H2AC12 Histone H2A, Macaca mulatta

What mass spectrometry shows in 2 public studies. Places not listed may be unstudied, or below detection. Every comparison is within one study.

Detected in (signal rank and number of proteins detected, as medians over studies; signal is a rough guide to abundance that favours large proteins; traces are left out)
- supramarginal gyrus  #29 of 6200 (1 study)
- ileocecum  #690 of 5300 (1 study)
- thymus  #820 of 6800 (1 study)
- fallopian tube  #890 of 6400 (1 study)
- duodenum  #930 of 5900 (1 study)
- pituitary gland  #1100 of 7200 (1 study)
- femoral vein  #1100 of 3300 (1 study)
- seminal plasma  #780 of 1600 (1 study)
- facial skin  #1200 of 3400 (1 study)
- carotid artery  #1800 of 4500 (1 study)
- liver  #3100 of 4900 (1 study)